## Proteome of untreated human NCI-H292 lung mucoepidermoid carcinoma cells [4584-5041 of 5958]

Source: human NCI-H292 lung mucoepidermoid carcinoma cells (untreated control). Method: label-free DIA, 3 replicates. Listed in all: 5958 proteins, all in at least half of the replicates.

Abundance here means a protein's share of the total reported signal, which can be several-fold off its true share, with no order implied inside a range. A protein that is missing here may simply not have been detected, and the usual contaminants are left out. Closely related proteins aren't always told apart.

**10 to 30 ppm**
gene	description
ABCB8	Mitochondrial potassium channel ATP-binding subunit
ABR	Active breakpoint cluster region-related protein
ACOT11	Acyl-coenzyme A thioesterase 11
ACP6	Lysophosphatidic acid phosphatase type 6
ACTR6	Actin-related protein 6
ADAM15	Disintegrin and metalloproteinase domain-containing protein 15
ADAM8	Disintegrin and metalloproteinase domain-containing protein 8
ADAMTSL4	ADAMTS-like protein 4
ADO	2-aminoethanethiol dioxygenase
AFAP1	Actin filament-associated protein 1
AIFM2	Ferroptosis suppressor protein 1
AKAP17A	A-kinase anchor protein 17A
AKR1C3	Aldo-keto reductase family 1 member C3
AKT1S1	Proline-rich AKT1 substrate 1
AMDHD2	N-acetylglucosamine-6-phosphate deacetylase
AMOTL1	Angiomotin-like protein 1
AMZ2	Archaemetzincin-2
ANGEL2	Protein angel homolog 2
AP4E1	AP-4 complex subunit epsilon-1
APH1A	Gamma-secretase subunit APH-1A
ARFGEF3	Brefeldin A-inhibited guanine nucleotide-exchange protein 3
ARHGAP12	Rho GTPase-activating protein 12
ARHGEF40	Rho guanine nucleotide exchange factor 40
ARMC8	Armadillo repeat-containing protein 8
ARRB2	Beta-arrestin-2
ARSB	Arylsulfatase B
ATL1	Atlastin-1
ATP11A	Phospholipid-transporting ATPase IH
ATP11B	Phospholipid-transporting ATPase IF
ATP1A3	Sodium/potassium-transporting ATPase subunit alpha-3
ATRN	Attractin
AVL9	Late secretory pathway protein AVL9 homolog
B3GAT3	Galactosylgalactosylxylosylprotein 3-beta-glucuronosyltransferase 3
B4GAT1	Beta-1,4-glucuronyltransferase 1
BAZ1B	Tyrosine-protein kinase BAZ1B
BAZ2A	Bromodomain adjacent to zinc finger domain protein 2A
BAZ2B	Bromodomain adjacent to zinc finger domain protein 2B
BCAR3	Breast cancer anti-estrogen resistance protein 3
BCL2L13	Bcl-2-like protein 13
BECN1	Beclin-1
BICD1	Protein bicaudal D homolog 1
BLOC1S6	Biogenesis of lysosome-related organelles complex 1 subunit 6
BRD7	Bromodomain-containing protein 7
BUD23	18S rRNA (guanine-N(7))-methyltransferase
C2orf49	Ashwin
C5orf24	UPF0461 protein C5orf24
CACTIN	Splicing factor Cactin
CAMSAP3	Calmodulin-regulated spectrin-associated protein 3
CARD11	Caspase recruitment domain-containing protein 11
CASP10	Caspase-10
CCDC120	Coiled-coil domain-containing protein 120
CCDC25	Coiled-coil domain-containing protein 25
CCNB1	G2/mitotic-specific cyclin-B1
CD74	HLA class II histocompatibility antigen gamma chain
CDA	Cytidine deaminase
CDK12	Cyclin-dependent kinase 12
CDK13	Cyclin-dependent kinase 13
CDK4	Cyclin-dependent kinase 4
CDK7	Cyclin-dependent kinase 7
CDS2	Phosphatidate cytidylyltransferase 2
CDYL	Chromodomain Y-like protein
CENPB	Major centromere autoantigen B
CEP170	Centrosomal protein of 170 kDa
CEP43	Centrosomal protein 43
CES2	Cocaine esterase
CFAP36	Cilia- and flagella-associated protein 36
CHD9	Chromodomain-helicase-DNA-binding protein 9
CHEK1	Serine/threonine-protein kinase Chk1
CHMP7	Charged multivesicular body protein 7
CIC	Protein capicua homolog
CLK3	Dual specificity protein kinase CLK3
CMC1	COX assembly mitochondrial protein homolog
COL12A1	Collagen alpha-1(XII) chain
COL4A2	Collagen alpha-2(IV) chain
COMMD5	COMM domain-containing protein 5
COMMD7	COMM domain-containing protein 7
COQ2	4-hydroxybenzoate polyprenyltransferase, mitochondrial
COQ6	Ubiquinone biosynthesis monooxygenase COQ6, mitochondrial
COQ9	Ubiquinone biosynthesis protein COQ9, mitochondrial
CORO2A	Coronin-2A
COX18	Cytochrome c oxidase assembly protein COX18, mitochondrial
CPS1	Carbamoyl-phosphate synthase [ammonia], mitochondrial
CRELD2	Protein disulfide isomerase CRELD2
CRIM1	Cysteine-rich motor neuron 1 protein
CRIPT	Cysteine-rich PDZ-binding protein
CRLF3	Cytokine receptor-like factor 3
CRYBG2	Beta/gamma crystallin domain-containing protein 2
CRYL1	Lambda-crystallin homolog
CWC22	Pre-mRNA-splicing factor CWC22 homolog
CXXC1	CXXC-type zinc finger protein 1
CYLD	Ubiquitin carboxyl-terminal hydrolase CYLD
CYP20A1	Cytochrome P450 20A1
CYP4F11	Cytochrome P450 4F11
D2HGDH	D-2-hydroxyglutarate dehydrogenase, mitochondrial
DAB2IP	Disabled homolog 2-interacting protein
DDX55	ATP-dependent RNA helicase DDX55
DEF6	Differentially expressed in FDCP 6 homolog
DENND4C	DENN domain-containing protein 4C
DERPC	Decreased expression in renal and prostate cancer protein
DGLUCY	D-glutamate cyclase, mitochondrial
DHX33	ATP-dependent RNA helicase DHX33
DHX37	Probable ATP-dependent RNA helicase DHX37
DHX8	ATP-dependent RNA helicase DHX8
DIPK2A	Divergent protein kinase domain 2A
DLG3	Disks large homolog 3
DNMBP	Dynamin-binding protein
DNTTIP1	Deoxynucleotidyltransferase terminal-interacting protein 1
DOCK9	Dedicator of cytokinesis protein 9
DPH5	Diphthine methyl ester synthase
DTWD2	tRNA-uridine aminocarboxypropyltransferase 2
DUS1L	tRNA-dihydrouridine(16/17) synthase [NAD(P)(+)]-like
DUSP12	Dual specificity protein phosphatase 12
EAPP	E2F-associated phosphoprotein
EEF2K	Eukaryotic elongation factor 2 kinase
ELF3	ETS-related transcription factor Elf-3
ELMO2	Engulfment and cell motility protein 2
ELMOD2	ELMO domain-containing protein 2
EP300/CREBBP	Histone acetyltransferase p300
EPDR1	Mammalian ependymin-related protein 1
EPG5	Ectopic P granules protein 5 homolog
EPHX2	Bifunctional epoxide hydrolase 2
ERCC3	General transcription and DNA repair factor IIH helicase/translocase subunit XPB
ERI1	3'-5' exoribonuclease 1
EXT2	Exostosin-2
FAAH	Fatty-acid amide hydrolase 1
FAM111A	Serine protease FAM111A
FAM114A1	Protein NOXP20
FASTKD5	FAST kinase domain-containing protein 5, mitochondrial
FBLN1	Fibulin-1
FBXO21	F-box only protein 21
FBXO4	F-box only protein 4
FBXO7	F-box only protein 7
FCHO2	F-BAR domain only protein 2
FCHSD1	F-BAR and double SH3 domains protein 1
FIGLA	Factor in the germline alpha
FRMD6	FERM domain-containing protein 6
FUCA2	Plasma alpha-L-fucosidase
FYTTD1	UAP56-interacting factor
GABARAPL2	Gamma-aminobutyric acid receptor-associated protein-like 2
GCC2	GRIP and coiled-coil domain-containing protein 2
GCFC2	Intron Large complex component GCFC2
GCHFR	GTP cyclohydrolase 1 feedback regulatory protein
GEMIN8	Gem-associated protein 8
GGCX	Vitamin K-dependent gamma-carboxylase
GHDC	GH3 domain-containing protein
GMIP	GEM-interacting protein
GNE	Bifunctional UDP-N-acetylglucosamine 2-epimerase/N-acetylmannosamine kinase
GNPDA2	Glucosamine-6-phosphate deaminase 2
GOSR2	Golgi SNAP receptor complex member 2
GPATCH11	G patch domain-containing protein 11
GPATCH4	G patch domain-containing protein 4
GPATCH8	G patch domain-containing protein 8
GPBP1	Vasculin
GRB7	Growth factor receptor-bound protein 7
GRN	Progranulin
GSTM3	Glutathione S-transferase Mu 3
GSTT1	Glutathione S-transferase theta-1
GTF2H3	General transcription factor IIH subunit 3
H6PD	GDH/6PGL endoplasmic bifunctional protein
HAX1	HCLS1-associated protein X-1
HDHD2	Haloacid dehalogenase-like hydrolase domain-containing protein 2
HELLS	Lymphoid-specific helicase
HINT2	Adenosine 5'-monophosphoramidase HINT2
HLA-E	HLA class I histocompatibility antigen, alpha chain E
HMG20B	SWI/SNF-related matrix-associated actin-dependent regulator of chromatin subfamily E member 1-related
HMGA2	High mobility group protein HMGI-C
HOOK3	Protein Hook homolog 3
HPS6	BLOC-2 complex member HPS6
IFI30	Gamma-interferon-inducible lysosomal thiol reductase
IFRD2	Interferon-related developmental regulator 2
INPP4A	Inositol polyphosphate-4-phosphatase type I A
INTS11	Integrator complex subunit 11
INTS12	Integrator complex subunit 12
INTS8	Integrator complex subunit 8
IRAK1	Interleukin-1 receptor-associated kinase 1
IRAK4	Interleukin-1 receptor-associated kinase 4
ISG15	Ubiquitin-like protein ISG15
ITGA1	Integrin alpha-1
JADE2	E3 ubiquitin-protein ligase Jade-2
JAK1	Tyrosine-protein kinase JAK1
KALRN	Kalirin
KANK2	KN motif and ankyrin repeat domain-containing protein 2
KAT8	Histone acetyltransferase KAT8
KBTBD7	Kelch repeat and BTB domain-containing protein 7
KDM6A	Lysine-specific demethylase 6A
KIAA1671	Uncharacterized protein KIAA1671
KIAA2013	Uncharacterized protein KIAA2013
KIF13B	Kinesin-like protein KIF13B
KIF1B	Kinesin-like protein KIF1B
KIF20A	Kinesin-like protein KIF20A
KIF22	Kinesin-like protein KIF22
KIF23	Kinesin-like protein KIF23
KIF4A	Chromosome-associated kinesin KIF4A
KLHL11	Kelch-like protein 11
KYAT1	Kynurenine--oxoglutarate transaminase 1
L3HYPDH	Trans-3-hydroxy-L-proline dehydratase
LDAH	Lipid droplet-associated hydrolase
LIPE	Hormone-sensitive lipase
LRCH1	Leucine-rich repeat and calponin homology domain-containing protein 1
MALSU1	Mitochondrial assembly of ribosomal large subunit protein 1
MAN1A2	Mannosyl-oligosaccharide 1,2-alpha-mannosidase IB
MAN1B1	Endoplasmic reticulum mannosyl-oligosaccharide 1,2-alpha-mannosidase
MAP4K2	Mitogen-activated protein kinase kinase kinase kinase 2
MAP4K5	Mitogen-activated protein kinase kinase kinase kinase 5
MBLAC2	Acyl-coenzyme A thioesterase MBLAC2
MCAM	Cell surface glycoprotein MUC18
MCC	Colorectal mutant cancer protein
MCUB	Calcium uniporter regulatory subunit MCUb, mitochondrial
MED18	Mediator of RNA polymerase II transcription subunit 18
MED27	Mediator of RNA polymerase II transcription subunit 27
MEF2D	Myocyte-specific enhancer factor 2D
MEN1	Menin
METTL14	N(6)-adenosine-methyltransferase non-catalytic subunit METTL14
METTL16	RNA N(6)-adenosine-methyltransferase METTL16
MFSD6	Major facilitator superfamily domain-containing protein 6
MGME1	Mitochondrial genome maintenance exonuclease 1
MICAL2	[F-actin]-monooxygenase MICAL2
MIER1	Mesoderm induction early response protein 1
MIS18A	Protein Mis18-alpha
MKLN1	Muskelin
MLYCD	Malonyl-CoA decarboxylase, mitochondrial
MOCS2	Molybdopterin synthase catalytic subunit
MORF4L1	Mortality factor 4-like protein 1
MRC1	Macrophage mannose receptor 1
MRPL13	Large ribosomal subunit protein uL13m
MRPL30	Large ribosomal subunit protein uL30m
MRPL52	Large ribosomal subunit protein mL52
MT-ND4	NADH-ubiquinone oxidoreductase chain 4
MTARC1	Mitochondrial amidoxime-reducing component 1
MTRR	Methionine synthase reductase
MYO9B	Unconventional myosin-IXb
N4BP1	NEDD4-binding protein 1
NAA20	N-alpha-acetyltransferase 20
NAB2	NGFI-A-binding protein 2
NCAPG2	Condensin-2 complex subunit G2
NDRG2	Protein NDRG2
NDUFAF3	NADH dehydrogenase [ubiquinone] 1 alpha subcomplex assembly factor 3
NECTIN4	Nectin-4
NFIB	Nuclear factor 1 B-type
NFRKB	Nuclear factor related to kappa-B-binding protein
NFXL1	NF-X1-type zinc finger protein NFXL1
NGLY1	Peptide-N(4)-(N-acetyl-beta-glucosaminyl)asparagine amidase
NHS	Actin remodeling regulator NHS
NHSL1	NHS-like protein 1
NKAP	NF-kappa-B-activating protein
NKIRAS2	NF-kappa-B inhibitor-interacting Ras-like protein 2
NME4	Nucleoside diphosphate kinase, mitochondrial
NOC3L	Nucleolar complex protein 3 homolog
NR2C2	Nuclear receptor subfamily 2 group C member 2
NRDE2	Nuclear exosome regulator NRDE2
NSMCE3	Non-structural maintenance of chromosomes element 3 homolog
NSRP1	Nuclear speckle splicing regulatory protein 1
NT5DC2	5'-nucleotidase domain-containing protein 2
NUB1	NEDD8 ultimate buster 1
NUDT15	Nucleotide triphosphate diphosphatase NUDT15
OARD1	ADP-ribose glycohydrolase OARD1
OAS1	2'-5'-oligoadenylate synthase 1
OMA1	Metalloendopeptidase OMA1, mitochondrial
PAK1IP1	p21-activated protein kinase-interacting protein 1
PARD6B	Partitioning defective 6 homolog beta
PARP10	Protein mono-ADP-ribosyltransferase PARP10
PARP9	Protein mono-ADP-ribosyltransferase PARP9
PBX2	Pre-B-cell leukemia transcription factor 2
PDCL	Phosducin-like protein
PDLIM2	PDZ and LIM domain protein 2
PDPK1	3-phosphoinositide-dependent protein kinase 1
PECR	Peroxisomal trans-2-enoyl-CoA reductase
PEX5	Peroxisomal targeting signal 1 receptor
PHF10	PHD finger protein 10
PHF2	Lysine-specific demethylase PHF2
PLEKHA5	Pleckstrin homology domain-containing family A member 5
PLEKHA6	Pleckstrin homology domain-containing family A member 6
PLK1	Serine/threonine-protein kinase PLK1
PLSCR1	Phospholipid scramblase 1
PLSCR3	Phospholipid scramblase 3
PLXNB3	Plexin-B3
PNISR	Arginine/serine-rich protein PNISR
PNKP	Bifunctional polynucleotide phosphatase/kinase
POGK	Pogo transposable element with KRAB domain
POGLUT1	Protein O-glucosyltransferase 1
POLG2	DNA polymerase subunit gamma-2
POLR3B	DNA-directed RNA polymerase III subunit RPC2
POLR3C	DNA-directed RNA polymerase III subunit RPC3
PPAN	Suppressor of SWI4 1 homolog
PPP1R14C	Protein phosphatase 1 regulatory subunit 14C
PPP1R21	Protein phosphatase 1 regulatory subunit 21
PPP1R3D	Protein phosphatase 1 regulatory subunit 3D
PRKACB	cAMP-dependent protein kinase catalytic subunit beta
PRRC2B	Protein PRRC2B
PTK2B	Protein-tyrosine kinase 2-beta
PTPN2	Tyrosine-protein phosphatase non-receptor type 2
PTPRE	Receptor-type tyrosine-protein phosphatase epsilon
PTPRJ	Receptor-type tyrosine-protein phosphatase eta
PUS3	tRNA pseudouridine(38/39) synthase
PYROXD1	Pyridine nucleotide-disulfide oxidoreductase domain-containing protein 1
QSER1	Glutamine and serine-rich protein 1
R3HDM1	R3H domain-containing protein 1
RAB22A	Ras-related protein Rab-22A
RAB26	Ras-related protein Rab-26
RAB3B	Ras-related protein Rab-3B
RAB3IP	Rab-3A-interacting protein
RAB8B	Ras-related protein Rab-8B
RABGAP1L	Rab GTPase-activating protein 1-like
RABL3	Rab-like protein 3
RAD51C	DNA repair protein RAD51 homolog 3
RAI1	Retinoic acid-induced protein 1
RALBP1	RalA-binding protein 1
RALGAPA1	Ral GTPase-activating protein subunit alpha-1
RALGPS2	Ras-specific guanine nucleotide-releasing factor RalGPS2
RAVER2	Ribonucleoprotein PTB-binding 2
RBKS	Ribokinase
RBMXL1	RNA binding motif protein, X-linked-like-1
RBPJ	Recombining binding protein suppressor of hairless
RBSN	Rabenosyn-5
REL	Proto-oncogene c-Rel
RFX1	MHC class II regulatory factor RFX1
RFX5	DNA-binding protein RFX5
RHOB	Rho-related GTP-binding protein RhoB
RIMKLB	Beta-citrylglutamate synthase B
RNASEH2C	Ribonuclease H2 subunit C
RNF123	E3 ubiquitin-protein ligase RNF123
RNF14	E3 ubiquitin-protein ligase RNF14
RNF25	E3 ubiquitin-protein ligase RNF25
RPAP1	RNA polymerase II-associated protein 1
RPF2	Ribosome production factor 2 homolog
RPS19BP1	Active regulator of SIRT1
RPS6KB2	Ribosomal protein S6 kinase beta-2
RTN4IP1	NAD(P)H oxidoreductase RTN4IP1, mitochondrial
SAMD1	Sterile alpha motif domain-containing protein 1
SAMD4B	Protein Smaug homolog 2
SAP30	Histone deacetylase complex subunit SAP30
SASH1	SAM and SH3 domain-containing protein 1
SCAND3	SCAN domain-containing protein 3
SCRN3	Secernin-3
SDAD1	Protein SDA1 homolog
SEC14L2	SEC14-like protein 2
SELENOT	Thioredoxin reductase-like selenoprotein T
SENP6	Sentrin-specific protease 6
SEPHS2	Selenide, water dikinase 2
SETD1A	Histone-lysine N-methyltransferase SETD1A
SETD2	Histone-lysine N-methyltransferase SETD2
SFSWAP	Splicing factor, suppressor of white-apricot homolog
SH3BGRL2	SH3 domain-binding glutamic acid-rich-like protein 2
SH3BP1	SH3 domain-binding protein 1
SH3RF1	E3 ubiquitin-protein ligase SH3RF1
SHANK2	SH3 and multiple ankyrin repeat domains protein 2
SHKBP1	SH3KBP1-binding protein 1
SHOC2	Leucine-rich repeat protein SHOC-2
SIAE	Sialate O-acetylesterase
SIRT2	NAD-dependent protein deacetylase sirtuin-2
SIRT3	NAD-dependent protein deacetylase sirtuin-3, mitochondrial
SLC15A4	Solute carrier family 15 member 4
SLC29A1	Equilibrative nucleoside transporter 1
SLC2A3	Solute carrier family 2, facilitated glucose transporter member 3
SLC5A6	Sodium-dependent multivitamin transporter
SLU7	Pre-mRNA-splicing factor SLU7
SMARCA1	SWI/SNF-related matrix-associated actin-dependent regulator of chromatin subfamily A member 1
SMARCD1	SWI/SNF-related matrix-associated actin-dependent regulator of chromatin subfamily D member 1
SMG7	Nonsense-mediated mRNA decay factor SMG7
SMOC1	SPARC-related modular calcium-binding protein 1
SMYD2	N-lysine methyltransferase SMYD2
SNAP23	Synaptosomal-associated protein 23
SNAP29	Synaptosomal-associated protein 29
SNX17	Sorting nexin-17
SNX7	Sorting nexin-7
SORL1	Sortilin-related receptor
SP1	Transcription factor Sp1
SPAG5	Sperm-associated antigen 5
SPATA20	Spermatogenesis-associated protein 20
SPC24	Kinetochore protein Spc24
SPECC1L	Cytospin-A
SPINDOC	Spindlin interactor and repressor of chromatin-binding protein
SRGAP2	SLIT-ROBO Rho GTPase-activating protein 2
SRGAP3	SLIT-ROBO Rho GTPase-activating protein 3
SRSF8	Serine/arginine-rich splicing factor 8
STAMBPL1	AMSH-like protease
STARD7	StAR-related lipid transfer protein 7, mitochondrial
STX16	Syntaxin-16
STX17	Syntaxin-17
STX3	Syntaxin-3
STX8	Syntaxin-8
SUGP1	SURP and G-patch domain-containing protein 1
SULT1A3/SULT1A4	Sulfotransferase 1A3
SYTL1	Synaptotagmin-like protein 1
TAF8	Transcription initiation factor TFIID subunit 8
TAF9	Transcription initiation factor TFIID subunit 9
TANC2	Protein TANC2
TAOK1	Serine/threonine-protein kinase TAO1
TBC1D22A	TBC1 domain family member 22A
TERF2	Telomeric repeat-binding factor 2
TEX30	Testis-expressed protein 30
TFAP2A	Transcription factor AP-2-alpha
TFAP2C	Transcription factor AP-2 gamma
TFB1M	Dimethyladenosine transferase 1, mitochondrial
TFDP1	Transcription factor Dp-1
TGFB1I1	Transforming growth factor beta-1-induced transcript 1 protein
TGFBI	Transforming growth factor-beta-induced protein ig-h3
TGFBRAP1	Transforming growth factor-beta receptor-associated protein 1
THOC7	THO complex subunit 7
TIMM13	Mitochondrial import inner membrane translocase subunit Tim13
TIMM17A	Mitochondrial import inner membrane translocase subunit Tim17-A
TK2	Thymidine kinase 2, mitochondrial
TLE1/TLE4	Transducin-like enhancer protein 1
TMBIM6	Bax inhibitor 1
TMEM161A	Transmembrane protein 161A
TMEM245	Transmembrane protein 245
TMEM30A	Cell cycle control protein 50A
TMEM30B	Cell cycle control protein 50B
TMEM65	Transmembrane protein 65
TMEM9	Proton-transporting V-type ATPase complex assembly regulator TMEM9
TNFAIP8	Tumor necrosis factor alpha-induced protein 8
TONSL	Tonsoku-like protein
TOP3B	DNA topoisomerase 3-beta-1
TOR1B	Torsin-1B
TRAFD1	TRAF-type zinc finger domain-containing protein 1
TRIM27	Zinc finger protein RFP
TRIM3	Tripartite motif-containing protein 3
TRIM38	E3 ubiquitin-protein ligase TRIM38
TRIM44	Tripartite motif-containing protein 44
TRIT1	tRNA dimethylallyltransferase
TRMT61A	tRNA (adenine(58)-N(1))-methyltransferase catalytic subunit TRMT61A
TSPAN14	Tetraspanin-14
TTC5	Tetratricopeptide repeat protein 5
TTC9	Tetratricopeptide repeat protein 9A
TTK	Dual specificity protein kinase TTK
TUBGCP6	Gamma-tubulin complex component 6
TUFT1	Tuftelin
TUT1	Speckle targeted PIP5K1A-regulated poly(A) polymerase
TYK2	Non-receptor tyrosine-protein kinase TYK2
UNC119	Protein unc-119 homolog A
UQCC1	Ubiquinol-cytochrome c reductase complex assembly factor 1
USP16	Ubiquitin carboxyl-terminal hydrolase 16
USP34	Ubiquitin carboxyl-terminal hydrolase 34
UTP23	rRNA-processing protein UTP23 homolog
UTP3	Something about silencing protein 10
VIPAS39	Spermatogenesis-defective protein 39 homolog
VRK2	Serine/threonine-protein kinase VRK2
WASH3P/WASH2P	Putative WAS protein family homolog 3
WDR41	WD repeat-containing protein 41
WDR73	Integrator complex assembly factor WDR73
WDR91	WD repeat-containing protein 91
WFS1	Wolframin
WIZ	Protein Wiz
WWOX	WW domain-containing oxidoreductase
YJU2	Splicing factor YJU2
YPEL5	Protein yippee-like 5
ZBTB7B	Zinc finger and BTB domain-containing protein 7B
ZC3H13	Zinc finger CCCH domain-containing protein 13
ZFAND1	AN1-type zinc finger protein 1
ZFAND5	AN1-type zinc finger protein 5
ZFYVE21	Zinc finger FYVE domain-containing protein 21
ZMAT2	Zinc finger matrin-type protein 2
ZMIZ2	Zinc finger MIZ domain-containing protein 2
ZMYM2	Zinc finger MYM-type protein 2
ZNF385A	Zinc finger protein 385A
ZNF579	Zinc finger protein 579
ZNFX1	NFX1-type zinc finger-containing protein 1
ZNRD2	Protein ZNRD2